# Proteins co-purified with biotin-tagged RPN11 (PSMD14) from human HCT116 cells without crosslinking

RPN11 (PSMD14) is the deubiquitinase of the proteasome's 19S regulatory particle lid. It removes ubiquitin chains from substrates just before they enter the 20S core. Here endogenous RPN11 was given a biotin tag by CRISPR/Cas9 knock-in in the human colon carcinoma line HCT116 and captured on streptavidin beads. Untagged parental cells were processed the same way as the control, and no crosslinker was applied, so mainly stably bound partners should be retained.

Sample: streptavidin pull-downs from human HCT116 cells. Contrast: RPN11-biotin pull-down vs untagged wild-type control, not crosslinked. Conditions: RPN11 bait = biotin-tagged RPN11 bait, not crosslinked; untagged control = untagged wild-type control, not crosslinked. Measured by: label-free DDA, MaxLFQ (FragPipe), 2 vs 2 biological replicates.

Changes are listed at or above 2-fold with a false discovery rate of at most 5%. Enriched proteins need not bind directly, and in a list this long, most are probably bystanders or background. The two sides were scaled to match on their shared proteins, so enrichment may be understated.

Of 741 proteins tested, 227 were enriched.

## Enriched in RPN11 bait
symbol,factor,consistent_replicates,q
PSMC6,1800x,2/2,3e-09
PSMD12,1400x,2/2,7e-09
PSMC3,1400x,2/2,3e-09
PSMD4,1300x,2/2,3e-09
PSMD6,1200x,2/2,3e-09
PSMD1,1000x,2/2,3e-09
PSMD13,990x,2/2,3e-09
ADRM1,980x,2/2,4e-08
PSMD8,920x,2/2,5e-09
PSMD11,860x,2/2,1e-08
PSMD14,830x,2/2,7e-09
PSMB6,810x,2/2,3e-08
PSMC5,790x,2/2,3e-09
PSMC4,770x,2/2,5e-09
PSMD3,680x,2/2,4e-09
PSMB4,680x,2/2,3e-08
PSMC2,460x,2/2,6e-09
PSMC1,430x,2/2,5e-09
PSMD2,380x,2/2,7e-09
PSMA7,320x,2/2,5e-09
PSMA6,280x,2/2,5e-09
PSMA1,220x,2/2,1e-08
PSMA2,210x,2/2,7e-09
PSMD7,210x,2/2,2e-07
PSMB5,200x,2/2,1e-08
PSMA4,200x,2/2,1e-08
PSMB3,180x,2/2,2e-08
PSMB1,180x,2/2,3e-08
PSMA5,140x,2/2,2e-08
UCHL5,130x,2/2,1e-08
PSMB2,120x,2/2,2e-08
PSMA3,100x,2/2,1e-08
PSMB7,81x,2/2,3e-07
PPIL4,71x,2/2,3e-07
KRT19,34x,2/2,2e-07
KRT18,32x,2/2,1e-07
KRT8,25x,2/2,2e-07
PRDX2,22x,2/2,6e-07
KHDRBS1,22x,2/2,2e-07
PLEC,21x,2/2,3e-07
UBE3A,20x,2/2,4e-07
HNRNPL,18x,2/2,1e-06
PRDX1,16x,2/2,5e-07
HNRNPM,16x,2/2,1e-06
PDCD6IP,13x,2/2,5e-05
PSMD5,12x,2/2,1e-06
CCT5,11x,2/2,2e-06
POMP,11x,2/2,5e-06
CCT3,11x,2/2,2e-06
CCT7,10x,2/2,1e-06
CCT2,10x,2/2,3e-06
THRAP3,10x,2/2,8e-06
BCLAF1,9.4x,2/2,0.0004
HNRNPF,9.2x,2/2,4e-06
CCT8,9.1x,2/2,3e-06
SRSF3,8.7x,2/2,9e-06
LMNA,8.2x,2/2,2e-06
NONO,8.1x,2/2,9e-06
RPL36A,7.5x,2/2,3e-05
HNRNPA3,7.1x,2/2,5e-06
PSME1,7.1x,2/2,3e-05
SFPQ,6.8x,2/2,0.0003
CCT4,6.6x,2/2,7e-06
BMS1,6.5x,2/2,8e-05
OPA1,6.4x,2/2,0.0002
DDX17,6.4x,2/2,3e-05
C11orf98,6.3x,2/2,0.0002
LMNB1,6.2x,2/2,5e-05
SNU13,6.2x,2/2,2e-05
HNRNPH3,6.1x,2/2,1e-05
MYBBP1A,5.9x,2/2,0.0002
DDX18,5.9x,2/2,3e-05
FTSJ3,5.6x,2/2,6e-05
TCP1,5.5x,2/2,2e-05
HERC2,5.1x,2/2,5e-05
RRS1,5x,2/2,5e-05
HNRNPDL,5x,2/2,9e-06
RAD23B,5x,2/2,3e-05
DDX3X,4.9x,2/2,2e-05
ERH,4.7x,2/2,4e-05
WDR12,4.7x,2/2,0.0001
ELAVL1,4.7x,2/2,7e-05
DHX15,4.6x,2/2,5e-05
S100A4,4.6x,2/2,4e-05
HNRNPAB,4.5x,2/2,2e-05
HSPA8,4.5x,2/2,3e-05
NOP2,4.5x,2/2,0.0001
CCT6A,4.4x,2/2,5e-05
BAG2,4.3x,2/2,2e-05
RPS20,4.3x,2/2,0.0001
SRSF10,3.8x,2/2,0.0005
HNRNPD,3.8x,2/2,3e-05
BAG6,3.8x,2/2,0.0002
BOP1,3.8x,2/2,0.0002
FLNB,3.7x,2/2,0.0007
PES1,3.7x,2/2,0.0001
SERBP1,3.6x,2/2,9e-05
ILF3,3.5x,2/2,0.0001
CSTF1,3.4x,2/2,0.0003
USP15,3.4x,2/2,0.0003
HNRNPK,3.4x,2/2,5e-05
SUMO1,3.4x,2/2,0.0004
CPSF6,3.3x,2/2,0.0009
RPS27A,3.2x,2/2,0.0002
ANXA2,3.2x,2/2,0.0001
CALM1,3.1x,2/2,0.008
MMTAG2,3.1x,2/2,0.03
HSPA1A,3.1x,2/2,0.0002
DDX5,3.1x,2/2,0.0002
CUL1,3x,2/2,0.0008
UTP18,2.8x,2/2,0.0006
HPRT1,2.8x,2/2,0.0006
FUBP3,2.8x,2/2,0.002
PSMG2,2.8x,2/2,0.003
CTTN,2.8x,2/2,0.0005
AHNAK,2.8x,2/2,0.005
GNL3,2.8x,2/2,0.001
RPL35,2.7x,2/2,0.01
HNRNPUL2,2.7x,2/2,0.0002
HNRNPU,2.7x,2/2,0.0003
EBNA1BP2,2.7x,2/2,0.001
FAM120A,2.7x,2/2,0.002
UBAP2L,2.7x,2/2,0.002
BRIX1,2.6x,2/2,0.0009
RP9,2.6x,2/2,0.0004
SRSF2,2.6x,2/2,0.001
HNRNPA2B1,2.5x,2/2,0.0005
NOC2L,2.5x,2/2,0.003
NAT10,2.5x,2/2,0.002
EIF1AX,2.5x,2/2,0.003
ZCCHC17,2.5x,2/2,0.002
HNRNPC,2.5x,2/2,0.0005
RANBP2,2.4x,2/2,0.002
STRAP,2.4x,2/2,0.003
HEATR1,2.4x,2/2,0.002
PSMG1,2.3x,2/2,0.005
PTBP1,2.3x,2/2,0.001
SF3A2,2.3x,2/2,0.005
RCN1,2.2x,2/2,0.002
RPL29,2.2x,2/2,0.002
ZC3HAV1,2.2x,2/2,0.02
CAPZA1,2.2x,2/2,0.002
DSTN,2.2x,2/2,0.002
ITPRID2,2.2x,2/2,0.001
CNN2,2.2x,2/2,0.006
ILF2,2.2x,2/2,0.002
EMD,2.2x,2/2,0.003
RPL24,2.2x,2/2,0.0008
MAPRE1,2.2x,2/2,0.01
ZFR,2.1x,2/2,0.003
SF3A3,2.1x,2/2,0.004
PFN2,2.1x,2/2,0.003
PRDX6,2.1x,2/2,0.008
LANCL2,2.1x,2/2,0.009
SNRNP70,2.1x,2/2,0.003
DSP,2.1x,2/2,0.01
DHX30,2.1x,2/2,0.005
CAPZB,2x,2/2,0.02
NOSIP,2x,2/2,0.01
MOV10,2x,2/2,0.008
HNRNPR,2x,2/2,0.001
APOBEC3C,2x,2/2,0.003
GTPBP4,2x,2/2,0.006
PARP1,2x,2/2,0.006
MKI67,2x,2/2,0.003

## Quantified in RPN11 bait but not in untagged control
symbol,replicates_detected
PSMD10,2/2
HEXA,2/2
SDCBP,2/2
REX1BD,2/2
PSMD9,2/2
TJP1,2/2
PSMB9,2/2
RGPD5,2/2
ARGLU1,2/2
SNX9,2/2
SERPINB1,2/2
FBXO7,2/2
NEURL4,2/2
DUSP11,2/2
SEC61B,2/2
ADISSP,2/2
KHDRBS3,2/2
WDR43,2/2
RPL7L1,2/2
DCAF13,2/2
ADAM9,2/2
NSA2,2/2
UBE2I,2/2
WDR46,2/2
PKP2,2/2
HSPBP1,2/2
RRP9,2/2
WDR74,2/2
PAAF1,2/2
NOP16,2/2
UTP14A,2/2
EPPK1,2/2
MPHOSPH10,2/2
SRSF9,2/2
PSPC1,2/2
PSMB10,2/2
S100A10,2/2
RPF1,2/2
SMAD4,2/2
UTP15,2/2
USP36,2/2
FCF1,2/2
SRSF8,2/2
UBL4A,2/2
CNN3,2/2
MYOF,2/2
FAM83H,2/2
UTP4,2/2
NOL7,2/2
FLOT1,2/2
SERPINB6,2/2
CACTIN,2/2
WDR75,2/2
MFAP1,2/2
DUT,2/2
NUP214,2/2
UTP6,2/2
NUFIP2,2/2
PPAN,2/2
GPX4,2/2
WDR3,2/2
DNAJB1,2/2

Nearly every subunit of both the 19S regulatory particle (PSMC and PSMD ATPase and non-ATPase subunits, ADRM1) and the 20S core (PSMA and PSMB) is enriched by roughly 140- to 1,800-fold, so the tag pulls down whole 26S proteasomes and not just the lid. The regulatory-particle assembly chaperones PSMD9 and PSMD10, the immunoproteasome subunit PSMB9 and FBXO7 were detected only with the bait. Enrichments of non-proteasomal proteins are weak (about 2- to 11-fold) and should be read with caution.